Title: Danio rerio hnrpkl Heterogeneous nuclear ribonucleoprotein K [B8JLJ8]

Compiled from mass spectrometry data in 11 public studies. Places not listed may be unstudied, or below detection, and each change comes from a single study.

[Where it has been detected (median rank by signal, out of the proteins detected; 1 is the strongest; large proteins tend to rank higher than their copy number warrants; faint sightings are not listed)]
• PAC2 cells  #400 of 6400 (1 study)
• larva  #290 of 1300 (1 study)
• ventricle  #690 of 5000 (1 study)
• embryo  #380 of 1500 (1 study)
• atrium  #810 of 5300 (1 study)
• eye  #620 of 2700 (1 study)
• endothelial cells  #660 of 2000 (1 study)
• sperm  #1300 of 4700 (1 study)
• liver  #1400 of 5200 (1 study)
• heart  #810 of 1200 (1 study)
• larval trunk  #1900 of 5700 (1 study)

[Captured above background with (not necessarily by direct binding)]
• telomeric TTAGGG bait pull-down vs scrambled bait pull-down — nuclear extract of zebrafish BRF41 fibroblast cells — 13-fold (n=4, technical repeats)